**ACT domain-containing protein (VIT_18s0001g03660), Vitis vinifera [D7TL78]**

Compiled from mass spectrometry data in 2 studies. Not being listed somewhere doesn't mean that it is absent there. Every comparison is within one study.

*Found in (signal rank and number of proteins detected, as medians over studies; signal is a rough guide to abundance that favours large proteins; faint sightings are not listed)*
* young leaf (Vitis vinifera with Grapevine red blotch virus); no. 700 of 2400 (1 study)
* berry mesocarp; no. 600 of 1400 (1 study)
* young leaf; no. 890 of 2400 (1 study)
* leaf (Vitis vinifera with Grapevine red blotch virus); no. 1100 of 3000 (1 study)
* leaf; no. 1100 of 2900 (1 study)

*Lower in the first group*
* veraison vs pre-veraison [berry mesocarp of Niagara Rosada grapevine]: 7.1× (n=3)
* post-veraison vs pre-veraison [berry mesocarp of Niagara Rosada grapevine]: 19× (n=3)
* post-veraison vs veraison [berry mesocarp of Niagara Rosada grapevine]: 2.6× (n=3)